## Alkbh5 (RNA demethylase ALKBH5) in Mus musculus

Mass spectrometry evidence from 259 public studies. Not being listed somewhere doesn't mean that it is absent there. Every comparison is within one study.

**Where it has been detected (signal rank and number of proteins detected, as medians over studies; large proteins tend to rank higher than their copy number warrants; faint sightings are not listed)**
• spermatocytes | rank 1300 of 7000 (1 study)
• naive CD4+ T cells | rank 1200 of 3800 (1 study)
• lymph node T cells | rank 1600 of 7000 (1 study)
• CGR8 cells | rank 1600 of 6000 (1 study)
• spermatogonia | rank 1700 of 5900 (2 studies, 1500 to 1900)
• neural retina | rank 1800 of 6200 (2 studies, 1600 to 2000)
• activated T cells | rank 1200 of 2300 (1 study)
• Th2 cells | rank 2100 of 7200 (2 studies, 1500 to 2600)
• induced regulatory T cells | rank 1500 of 3800 (1 study)
• MII oocytes | rank 1900 of 5200 (2 studies, 1600 to 2200)
• CD4+ T cells | rank 2200 of 7100 (6 studies, 1000 to 3000)
• RAW264.7 cells | rank 1900 of 5300 (3 studies, 1200 to 2900)
• retina | rank 1800 of 4500 (10 studies, middle half 1300 to 1900)
• activated splenocytes | rank 1900 of 5000 (1 study)
• nucleus pulposus | rank 1800 of 4300 (1 study)
• CD8+ T cells | rank 2300 of 6700 (12 studies, middle half 1800 to 2800)
• intestinal epithelial cells | rank 2400 of 7300 (1 study)
• cytotoxic T cells | rank 2300 of 6600 (5 studies, 1800 to 3100)
• posterior presomitic mesoderm | rank 2500 of 7400 (1 study)
• neural stem cells | rank 2400 of 6500 (2 studies, 2100 to 2700)
• late 1-cell embryo | rank 2200 of 5200 (2 studies, 1700 to 2700)
• lung fibroblasts | rank 2600 of 7100 (1 study)
• anterior presomitic mesoderm | rank 2700 of 7500 (1 study)
• γδT17 cells | rank 2500 of 6100 (1 study)
• T cells | rank 2600 of 6800 (2 studies, 1500 to 3800)
• Hepa 1-6 cells | rank 2500 of 6100 (2 studies, 1800 to 3200)
• BMA3.1A7 cells | rank 2400 of 5500 (1 study)
• MH22a cells | rank 2600 of 6300 (1 study)
• immortalized macrophages | rank 2300 of 4900 (1 study)
• somites | rank 2800 of 7500 (1 study)
• round spermatids | rank 2600 of 6100 (2 studies, 2500 to 2800)
• Neuro-2a cells | rank 2800 of 6900 (3 studies, 2300 to 3300)
• E0771 cells | rank 2700 of 6000 (1 study)
• microglia | rank 2900 of 7200 (4 studies, 810 to 4100)
• J774A.1 cells | rank 2700 of 5900 (1 study)
• mini-oocytes | rank 2700 of 6000 (1 study)
• AML12 cells | rank 2700 of 5800 (2 studies, 2600 to 2800)
• mIMCD-3 cells | rank 2500 of 5100 (2 studies, 1700 to 3400)
• Th17 cells | rank 2400 of 4600 (2 studies, 1400 to 3500)
• activated CD4+ T cells | rank 2400 of 4600 (2 studies)
• spleen B cells | rank 2700 of 5900 (2 studies, 2700 to 2800)
• full-grown oocytes | rank 2300 of 4200 (1 study)
• B16 cells | rank 2800 of 5600 (1 study)
• pancreatic cancer cells | rank 3100 of 7100 (1 study)
• head | rank 2900 of 5800 (1 study)
• natural killer cells | rank 2500 of 4600 (2 studies)
• B cells | rank 3100 of 6800 (2 studies, 3100 to 3200)
• thymus | rank 3400 of 7900 (2 studies, 3100 to 3700)
• naive CD8+ T cells | rank 2600 of 4700 (2 studies, 2300 to 3000)
• B16-F10 cells | rank 3300 of 7400 (1 study)
• IMG microglial cells | rank 3400 of 7700 (2 studies, 2600 to 4100)
• immortalized bone marrow-derived macrophages | rank 2900 of 5700 (2 studies, 2300 to 3500)
• BV-2 cells | rank 3300 of 7100 (2 studies, 2900 to 3700)
• activated B cells | rank 3500 of 7800 (2 studies, 3100 to 3800)
• oocytes | rank 2400 of 3700 (3 studies, 1900 to 3200)
• pancreatic islets | rank 3300 of 7200 (4 studies, 2500 to 5300)
• spinal cord macrophages | rank 3700 of 8400 (1 study)
• cancer-associated fibroblasts | rank 3000 of 5500 (1 study)
• neocortex | rank 2900 of 5100 (1 study)
• MEF cells | rank 2900 of 5100 (1 study)
• hematopoietic progenitor cells | rank 3300 of 6600 (1 study)
• Ba/F3 cells | rank 3000 of 5300 (2 studies, 3000 to 3100)
• Paneth cells (Mus musculus with Salmonella enterica) | rank 2800 of 4600 (1 study)
• lung adenocarcinoma cells | rank 3100 of 5500 (1 study)
• muscle stem cells | rank 3200 of 5900 (2 studies, 3000 to 3300)
• gastruloids | rank 3000 of 5000 (1 study)
• embryonic stem cells | rank 3100 of 5600 (17 studies, middle half 1600 to 3600)
• spinal cord stem cell cultures | rank 3000 of 4900 (1 study)
• neuroblastoma tumor | rank 3900 of 8200 (2 studies, 2800 to 4900)
• NIH-3T3 cells | rank 3500 of 6800 (2 studies, 3300 to 3700)
• Paneth cells | rank 2900 of 4600 (1 study)
• MIN6 cells | rank 4000 of 8300 (1 study)
• cardiac outflow tract | rank 3400 of 6200 (1 study)
• retinal progenitor cells | rank 3000 of 4700 (1 study)
• forebrain excitatory neurons | rank 3000 of 4700 (1 study)
• bone marrow pro/pre-B cells | rank 2900 of 4200 (1 study)
• embryonic cerebral cortex | rank 3500 of 6200 (2 studies, 3300 to 3700)
• colon epithelial cells | rank 3700 of 6800 (3 studies, 2500 to 4400)
• blood progenitor cells | rank 4000 of 8300 (1 study)
• small cell lung cancer cells | rank 3400 of 5700 (1 study)
• embryonic fibroblasts | rank 3700 of 6800 (13 studies, middle half 3500 to 4200)
• liver | rank 3600 of 6500 (21 studies, middle half 3300 to 4400)
• NSC-34 cells | rank 3600 of 6300 (1 study)
• pancreas | rank 4000 of 7400 (2 studies, 3900 to 4000)
• fibroblasts | rank 3200 of 4800 (1 study)
• lung | rank 4200 of 8200 (6 studies, 3000 to 5200)
• hepatocytes | rank 3900 of 7100 (2 studies, 3500 to 4300)
• embryo | rank 3500 of 5700 (1 study)
• diaphragm | rank 3700 of 6100 (1 study)
• kidney | rank 3900 of 6700 (10 studies, middle half 3200 to 4500)
• liver sinusoidal endothelial cells | rank 3800 of 6500 (1 study)
• marginal zone B cells | rank 3300 of 4900 (1 study)
• splenic marginal zone B cells | rank 3300 of 4900 (1 study)
• LLC cells | rank 3500 of 5500 (1 study)
• hepatoma cells | rank 4400 of 8600 (1 study)
• kidney glomerulus | rank 4400 of 8800 (1 study)
• MutuDC cells | rank 3800 of 6400 (1 study)
• glomeruli | rank 4700 of 9700 (1 study)
• ovary | rank 4200 of 7900 (1 study)
• testis | rank 4100 of 7200 (5 studies, 2600 to 5500)
• pelvis | rank 3700 of 6100 (1 study)
• cerebellum | rank 3800 of 6300 (4 studies, 2600 to 4100)
• pancreatic cancer organoids | rank 3400 of 5100 (1 study)
• cultured microglia | rank 4100 of 7000 (1 study)
• glomerulus | rank 3900 of 6300 (3 studies, 2800 to 4300)
• pluripotent stem cells | rank 4100 of 7000 (1 study)
• spleen | rank 4500 of 8200 (4 studies, 4100 to 5300)
• LM3 cells | rank 3800 of 5800 (1 study)
• subcutaneous adipose tissue | rank 4700 of 8700 (1 study)
• iKras PDAC cells | rank 3600 of 5100 (1 study)
• tenocytes | rank 3900 of 6200 (1 study)
• podocytes | rank 4300 of 7400 (1 study)
• brain endothelial cells | rank 4300 of 7200 (1 study)
• brown adipose tissue | rank 4500 of 7900 (1 study)
• bone marrow-derived macrophages | rank 4000 of 6200 (5 studies, 3000 to 4600)
• colon epithelium (Mus musculus with Citrobacter rodentium) | rank 4100 of 6300 (1 study)
• primary myoblasts | rank 4000 of 6000 (1 study)
• visceral adipose tissue | rank 4900 of 8700 (1 study)
• striatum | rank 4600 of 7700 (2 studies, 3900 to 5200)
• kidney tubules | rank 4100 of 6100 (2 studies, 3800 to 4400)
• splenic red pulp macrophages | rank 4300 of 6400 (1 study)
• forearm bone | rank 4300 of 6400 (1 study)
• N9 microglia | rank 4300 of 6300 (1 study)
• femur | rank 4300 of 6200 (1 study)
• brain | rank 5000 of 8100 (4 studies, 3600 to 6100)
• mast cells | rank 4500 of 6600 (1 study)
• ML-1 cells | rank 4700 of 7000 (1 study)
• C2C12 cells | rank 5000 of 7200 (1 study)
• embryo head | rank 5100 of 7400 (1 study)
• colon | rank 5800 of 9400 (2 studies, 5300 to 6300)
• mammary xenograft tumor (Homo sapiens with Mus musculus) | rank 5500 of 8100 (1 study)

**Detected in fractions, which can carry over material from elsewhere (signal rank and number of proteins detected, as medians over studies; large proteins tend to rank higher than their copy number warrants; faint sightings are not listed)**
• leptotene/zygotene spermatocytes, chromatin | rank 390 of 1700 (1 study)
• embryonic stem cells, chromatin | rank 970 of 6100 (2 studies, 920 to 1000)
• bone marrow-derived dendritic cells, phagosomes | rank 640 of 2300 (1 study)
• retina outer nuclear layer, outer nuclear layer | rank 910 of 3200 (1 study)
• embryonic stem cells, nucleus | rank 1500 of 6700 (1 study)
• early differentiated embryonic stem cells, chromatin | rank 1200 of 4200 (1 study)
• bone marrow, cytoplasm | rank 2000 of 8000 (1 study)

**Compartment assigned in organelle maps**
• nucleus, non-chromatin | E14TG2a cells
• nucleus | liver

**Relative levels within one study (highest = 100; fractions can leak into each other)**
• MII oocytes 100, late 1-cell embryo 84, blastocyst 55, late 2-cell embryo 42, down to 8-cell embryo 37
• microglia 100, BV-2 cells 51, cultured microglia 37
• cerebellum 100, septum 40, striatum 35, tectum 35, down to frontal cortex 27

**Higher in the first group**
• TLR9 ligand added vs none, in wild-type B cells stimulated with anti-IgM and anti-CD40 [splenic CD23+ B cells from mice, purified and stimulated in vitro]: 1.5x (n=4)
• TLR9 ligand added vs none, in Rock1 knockout B cells stimulated with anti-IgM and anti-CD40 [splenic CD23+ B cells from mice, purified and stimulated in vitro]: 1.4x (n=4)
• Lonp1 siRNA knockdown (48 h) vs non-targeting siRNA [immortalized mouse embryonic fibroblasts]: quantified only in LONP1 KD (n=3)
• CHIR99021 only (PD0325901 withdrawn) for 3 days vs 2iL [mouse E14Tg2a embryonic stem cells]: 1.9x (n=3)
• XO vs XX wild type [female 1.8 XX mouse embryonic stem cells]: 1.5x (n=6)
• 2i + LIF medium vs serum + LIF medium [chromatin purified by SPACE from 46C mouse embryonic stem cells]: 1.6x (n=2)
• Foxn1 overexpression vs GFP control, both in normoxia [cultured mouse keratinocytes co-cultured with dermal fibroblasts]: 2.4x
• Foxn1 overexpression vs GFP control, both in hypoxia [cultured mouse keratinocytes co-cultured with dermal fibroblasts]: 5.1x
• Apc/Smad4 intestinal cancer cachexia vs wild-type littermates, females [liver of C57BL/6N-background mice]: 3.5x (n=2)
• Apc/Smad4 intestinal cancer cachexia vs wild-type littermates, males [liver of C57BL/6N-background mice]: 1.7x (n=2)
• NPLC0393 vs no NPLC0393, both with CCl4 [liver of male C57BL/6 mice]: 1.6x (n=3)
• osmotic stress (sucrose 450 mosm/L, 24 h) vs control medium, both Bpgm knockdown [mouse embryonic fibroblast (MEF) cells]: 1.9x (n=5)
• postnatal day 15 vs day 10 [oocytes isolated from mouse ovaries]: 2.1x (n=6)

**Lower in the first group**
• anti-CD40 (40 h) vs naive [B cells purified from lymph nodes of adult C57BL/6 mice]: 2.5x (n=3)
• anti-IgM (40 h) vs naive [B cells purified from lymph nodes of adult C57BL/6 mice]: 1.9x (n=3)
• CD3/CD28 activation for 24 h vs non-stimulated, empty vector [primary CD4+ T cells from mice transduced with an empty vector]: 1.7x (n=4)
• CD3/CD28 activation for 48 h vs non-stimulated, empty vector [primary CD4+ T cells from mice transduced with an empty vector]: 1.5x (n=4)
• DSS colitis day 80 vs healthy [decellularized extracellular matrix of colon from mice]: 2x (n=5)
• CYLD-deficient vs wild-type, day 3 of reprogramming [mouse embryonic fibroblasts and early iPSC colonies during reprogramming with Yamanaka factors]: 1.8x (n=3)
• CYLD-deficient vs wild-type, day 4 of reprogramming [mouse embryonic fibroblasts and early iPSC colonies during reprogramming with Yamanaka factors]: 2x (n=3)
• 24 h of epiblast-like cell induction vs untreated [mouse embryonic stem cells (E14TG2a) differentiated towards epiblast-like cells]: 1.7x (n=4)
• 48 h of epiblast-like cell induction vs untreated [mouse embryonic stem cells (E14TG2a) differentiated towards epiblast-like cells]: 1.6x (n=4)
• serum/LIF steady state vs 2iL ground state [mouse E14Tg2a embryonic stem cells]: 1.8x (n=3)
• 2iL to serum/LIF for 1 day vs 2iL [mouse E14Tg2a embryonic stem cells]: 1.8x (n=3)
• 2iL to serum/LIF for 3 days vs 2iL [mouse E14Tg2a embryonic stem cells]: 1.6x (n=3)
• LPS (6 h) vs untreated, in MARCKS knockout cells [immortalized mouse macrophages with CRISPR MARCKS knockout]: 1.6x (n=3)
• LPS (24 h) vs untreated, in MARCKS knockout cells [immortalized mouse macrophages with CRISPR MARCKS knockout]: 1.6x (n=3)
• late 2-cell embryo vs late 1-cell embryo [mouse oocytes and preimplantation embryos]: 2x (n=3)
• 32 °C vs 37 °C, both in 350 mOsm/l medium [quiescent primary lung fibroblasts from mice, grown to confluence in culture]: 1.4x (n=2)
• low arginine vs normal arginine medium, both with GCN2iB [mouse MBEC4 brain microvascular endothelial cells]: 1.6x (n=3)
• postnatal day 10 vs day 5 [oocytes isolated from mouse ovaries]: 1.7x (n=6)
• zygotene vs leptotene spermatocytes [sorted male germ cells from mouse testis]: 2.4x (n=3)

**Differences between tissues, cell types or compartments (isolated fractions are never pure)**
• cerebellum vs frontal cortex [Mus musculus]: 3.3x higher (n=8)
• kidney vs brain [Mus musculus]: 1.4x higher (n=2)
• lung vs liver, ZT7 [Mus musculus nuclear extract]: 2.5x lower (n=3)
• nucleus vs whole cell input [mouse neural stem cells]: 1.7x higher (n=4)
• nucleus vs cytosol [mouse neural stem cells]: 1.5x higher (n=4)
• outer nuclear layer vs photoreceptor segments, in control mice [Mus musculus]: 3.4x higher (n=6)

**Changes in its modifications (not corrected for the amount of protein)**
• S253 phosphorylation (Q3TSG4): 450 mOsm/l medium vs 350 mOsm/l control, both at 37 °C [quiescent primary lung fibroblasts from mice, grown to confluence in culture]: 1.5x higher (n=2)
• S253 phosphorylation (Q3TSG4): 32 °C vs 37 °C, both in 350 mOsm/l medium [quiescent primary lung fibroblasts from mice, grown to confluence in culture]: 1.6x lower (n=2)
• S362 phosphorylation (Q3TSG4): HBSS starvation (1 h) vs fed DMEM, in ULK1-re-expressing cells [ULK1/ULK2 double knockout mouse embryonic fibroblasts]: 1.9x lower (n=5)
• S362 phosphorylation (Q3TSG4): 4OHT induction of cRAF-ErT2 (2 h) vs non-induced, both with DMSO [Erk1-knockout, Erk2-null mouse embryonic stem cells expressing analogue-sensitive Erk2 Q103A and inducible cRAF-ErT2]: 1.8x higher (n=3)
• S362 phosphorylation (Q3TSG4): 32 °C vs 37 °C, both in 350 mOsm/l medium [quiescent primary lung fibroblasts from mice, grown to confluence in culture]: 1.5x lower (n=2)
• S372 phosphorylation (Q3TSG4): insulin stimulation vs no insulin, both untreated [3T3-L1 adipocytes differentiated in culture from fibroblasts]: 2.9x lower (n=4)
• S372 phosphorylation (Q3TSG4): dexamethasone vs untreated, both unstimulated [mouse 3T3-L1 adipocytes differentiated in culture]: 1.9x higher (n=4)
• S372 phosphorylation (Q3TSG4): antimycin A vs untreated, both unstimulated [mouse 3T3-L1 adipocytes differentiated in culture]: 2x lower (n=4)
• S372 phosphorylation (Q3TSG4): quizartinib (24 h) vs untreated [mouse Ba/F3 cells expressing FLT3-ITD with the insertion in the juxtamembrane domain]: 2.8x higher (n=4)
• S372 phosphorylation (Q3TSG4): BVD-523 vs no inhibitor, Erk1 R84S, day 3 [mouse NIH3T3 cell clones stably expressing human Erk1]: 5.8x lower (n=3)
• S375 phosphorylation (Q3TSG4): JAK2 V617F vs wild-type JAK2, both untreated [mouse Ba/F3 pro-B cells expressing JAK2]: quantified only in WT untreated (n=4)
• S375 phosphorylation (Q3TSG4): 4OHT induction of cRAF-ErT2 (2 h) vs non-induced, both with DMSO [Erk1-knockout, Erk2-null mouse embryonic stem cells expressing analogue-sensitive Erk2 Q103A and inducible cRAF-ErT2]: 1.5x lower (n=3)
• S384 phosphorylation (Q3TSG4): TNF vs untreated, both insulin-stimulated [mouse 3T3-L1 adipocytes differentiated in culture]: 3.8x lower (n=4)
• S385 phosphorylation (Q3TSG4): chronic insulin vs untreated, both insulin-stimulated [mouse 3T3-L1 adipocytes differentiated in culture]: 1.8x higher (n=4)
• S385 phosphorylation (Q3TSG4): 450 mOsm/l medium vs 350 mOsm/l control, both at 37 °C [quiescent primary lung fibroblasts from mice, grown to confluence in culture]: 1.5x higher (n=2)
• S385 phosphorylation (Q3TSG4): BVD-523 vs no inhibitor, Erk1 R84S, day 3 [mouse NIH3T3 cell clones stably expressing human Erk1]: 3.7x lower (n=3)
• S385 phosphorylation (Q3TSG4): Fgfr2 lacking exon 18 overexpression vs GFP [mouse NMuMG mammary epithelial cells stably expressing the indicated construct]: 1.6x lower (n=4)
• S70 phosphorylation (Q3TSG4): ruxolitinib and EPO vs EPO alone, wild-type JAK2 [mouse Ba/F3 pro-B cells expressing JAK2]: 3.9x lower (n=4)
• Y72 phosphorylation (Q3TSG4): chronic insulin vs untreated, both insulin-stimulated [mouse 3T3-L1 adipocytes differentiated in culture]: 1.6x higher (n=4)